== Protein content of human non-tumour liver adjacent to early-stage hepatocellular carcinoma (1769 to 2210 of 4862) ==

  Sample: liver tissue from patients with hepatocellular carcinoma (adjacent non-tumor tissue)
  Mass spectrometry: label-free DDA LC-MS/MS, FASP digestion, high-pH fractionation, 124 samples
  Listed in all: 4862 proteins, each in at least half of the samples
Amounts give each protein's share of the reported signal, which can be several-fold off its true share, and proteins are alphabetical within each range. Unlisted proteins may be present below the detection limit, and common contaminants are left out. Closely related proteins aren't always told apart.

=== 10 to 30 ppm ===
  ABCC2
  ABRACL
  ACAD10
  ACAD8
  ACBD3
  ACMSD
  ACSF3
  ACSL4
  ACSM1
  ACTA2
  ACTBL2
  ACY3
  ADAR
  ADD3
  ADIRF
  ADSS2
  AGK
  AGPAT2
  AIG1
  AKAP1
  ALDH18A1
  ALG2
  ANK1
  ANP32E
  ANXA13
  AP2S1
  APCS
  APOL3
  APOOL
  APPL1
  ARF5
  ARL1
  ARRB1
  AS3MT
  ATG3
  ATOX1
  ATP11C
  ATP13A1
  ATP5MJ
  ATP6V1G1
  ATP6V1H
  ATPAF2
  AUH
  BAG6
  BAX
  BCS1L
  BLVRA
  BPGM
  BST2
  BTF3
  C1QB
  C2
  C2orf72
  C4A
  C6
  C7
  CAB39
  CAPN5
  CAV1
  CCAR2
  CCDC22
  CCDC88C
  CD36
  CD47
  CD5L
  CD63
  CD74
  CD9
  CDC42BPB
  CDC5L
  CDV3
  CFHR1
  CGN
  CGNL1
  CHCHD3
  CHCHD4
  CIAO1
  CKB
  CLEC3B
  CLIC2
  CLIP1
  CLIP2
  CLPB
  CLPP
  CLPTM1
  CLPX
  CLTB
  CNBP
  CNEP1R1
  CNN2
  CNN3
  CNNM4
  CNPY3
  COA3
  COMMD9
  COPS2
  COPS3
  COPS6
  COQ6
  CORO7
  COX7A2L
  CPQ
  CREG1
  CROT
  CTSG
  CUL1
  CUL2
  CUL3
  CUL4A
  CUL4B
  CUL5
  CZIB
  DAG1
  DAZAP1
  DCAF11
  DCTN4
  DDC
  DDRGK1
  DDX5
  DERL1
  DGAT1
  DHRS3
  DMD
  DNAJA3
  DNAJB1
  DNAJC11
  DNAJC13
  DNMT1
  DPM1
  DPYSL3
  DRG1
  DYNC1LI1
  DYNC1LI2
  ECPAS
  EEF1E1
  EEFSEC
  EIF1
  EIF1AY
  EIF3J
  EIF3K
  EIF4E
  EIF4G2
  EIF4G3
  EIF4H
  EIF5B
  EMC1
  EMILIN1
  ENO2
  ENOPH1
  ENPEP
  EPB41
  EPN1
  EPS15
  ERC1
  ESRRB
  ESYT2
  EXOC3L4
  F11R
  F12
  FABP5
  FAF2
  FCER1G
  FCSK
  FDFT1
  FGL1
  FMC1
  FN3KRP
  FNTA
  FOLR2
  FUBP3
  G3BP2
  G6PD
  GALK2
  GALNT2
  GBA3
  GCKR
  GCLM
  GGT1/GGT3P
  GMPS
  GNA13
  GNAI3
  GNAQ
  GOLGB1
  GPAM
  GPS1
  GPX3
  GRB2
  GTF2I
  GYG1
  GYG2
  GYS1
  H1-10
  HDDC3
  HM13
  HNRNPA0
  HNRNPAB
  HNRNPDL
  HNRNPH2
  HNRNPH3
  HP1BP3
  HRAS
  HS1BP3
  HSPA4L
  HSPB6
  ICAM1
  IDH3G
  IER3IP1
  IFIT3
  IGKV2D-40
  IGLV3-21
  IMPA1
  INPP1
  IPO7
  IRGQ
  ISG15
  ITGA5
  ITGB2
  ITGB6
  JAGN1
  KDSR
  KLC4
  KPNA1
  KPNA3
  KPNA4
  LIMS2
  LIPA
  LMF2
  LMNB2
  LMO7
  LNPK
  LRBA
  LRPAP1
  LRRC37A/LRRC37A2
  LSP1
  LYZ
  LZIC
  M6PR
  MAGOH
  MAGT1
  MAIP1
  MAN2A1
  MAN2B1
  MAPRE1
  MAVS
  MBNL1
  MCTS1
  ME1
  MON2
  MPDZ
  MRPL12
  MRPL46
  MTARC1
  MTPN
  MTX1
  MYG1
  MYL9
  MYO1D
  MYO6
  NAGA
  NAGS
  NAP1L4
  NASP
  NAT2
  NCKAP1
  NDUFA11
  NDUFA7
  NDUFB11
  NDUFB3
  NDUFB5
  NDUFS4
  NDUFS5
  NDUFS7
  NENF
  NFS1
  NIBAN2
  NIF3L1
  NSUN2
  NT5E
  NUDT6
  OAS2
  OAS3
  ODR4
  OS9
  P4HA1
  PABPC4
  PABPN1
  PAIP1
  PALM2AKAP2
  PALMD
  PARP9
  PCNA
  PCTP
  PDE12
  PDHX
  PDLIM2
  PDXP
  PEA15
  PGLYRP2
  PHPT1
  PHYKPL
  PITHD1
  PLD3
  PLEK
  PLIN2
  PLIN4
  PLS1
  PML
  PNKD
  PNPLA6
  PPP2R2A
  PREB
  PRKCA
  PRMT1
  PRMT5
  PRPS2
  PRRC1
  PSMB10
  PSMD10
  PSMD9
  PTMA
  PTRH2
  PTRHD1
  PUF60
  PYCR3
  RAB12
  RAB5B
  RAC2
  RAD23A
  RALA
  RALB
  RALY
  RANBP2
  RANGAP1
  RAP1GDS1
  RAP2C
  RBBP7
  RBMX
  RDH10
  RECQL
  RGS19
  RMDN1
  RNASET2
  ROCK1
  RPL36AL
  RPS21
  RPS29
  RRAS
  RTCA
  RUVBL2
  S100A10
  S100A4
  SAFB
  SAMM50
  SCRIB
  SCYL1
  SDF2L1
  SEC11C
  SEC14L4
  SEC16A
  SEC23B
  SEPHS1
  SERPINB6
  SERPIND1
  SERPINF1
  SERPINF2
  SF3A3
  SF3B2
  SFXN2
  SFXN3
  SFXN5
  SH3BGRL
  SHQ1
  SIPA1L3
  SKIC3
  SKIC8
  SLC16A1
  SLC38A3
  SLC38A4
  SLIRP
  SLK
  SMC1A
  SNRNP70
  SNRPA
  SNRPA1
  SNRPB
  SNRPD1
  SNX3
  SNX9
  SPCS3
  SPTB
  SRD5A2
  SRSF7
  STX12
  STX7
  STXBP3
  STXBP5
  SYNJ2BP
  TAF15
  TAP1
  TARS2
  TBC1D24
  THRAP3
  THUMPD1
  TIMM50
  TIPRL
  TM9SF3
  TMEM214
  TMEM33
  TNC
  TNS2
  TOMM22
  TRAM1
  TRIM23
  TRMT10C
  TSFM
  TSNAX
  TSPAN9
  TSTD1
  TUBAL3
  TXN2
  UBA2
  UBA3
  UBE2D3/UBE2D2
  UBE2M
  UBXN4
  UFM1
  UFSP2
  UGT1A3
  UGT1A7
  UGT2A3
  UQCR10
  UQCRB
  UROD
  USP15
  VAV2
  VIL1
  VKORC1
  VPS25
  WASHC2A
  WDFY1
  WDR77
  ZMPSTE24